Title: Threose

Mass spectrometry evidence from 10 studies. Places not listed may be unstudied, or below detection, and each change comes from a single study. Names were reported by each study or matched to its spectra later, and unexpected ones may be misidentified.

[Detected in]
* shoot (Arabidopsis thaliana) — 1 study
* mother bulb (Corydalis yanhusuo) — 1 study
* son bulb (Corydalis yanhusuo) — 1 study
* fruit (Eriobotrya japonica) — 1 study
* colonized wood (Exidia glandulosa with Fagus sylvatica) — 1 study
* cerebrospinal fluid (Homo sapiens) — 1 study
* urine (Homo sapiens) — 1 study
* blood plasma (Homo sapiens) — 1 study
* brain (Mesocricetus auratus) — 1 study
* colonized wood (Mucidula mucida with Fagus sylvatica) — 1 study
* feces (Mus musculus) — 1 study

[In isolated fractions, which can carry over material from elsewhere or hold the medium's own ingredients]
* leaf, apoplastic fluid (Arabidopsis thaliana) — 1 study

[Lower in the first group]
* mother bulbs of field-grown Corydalis yanhusuo; maturity period vs expansion period: 5.1× (n=3)
* son bulbs of field-grown Corydalis yanhusuo; maturity period vs expansion period: 8.1× (n=3)

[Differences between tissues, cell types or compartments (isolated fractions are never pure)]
* Corydalis yanhusuo; son bulb vs mother bulb, maturity period: 2.3× lower (n=3)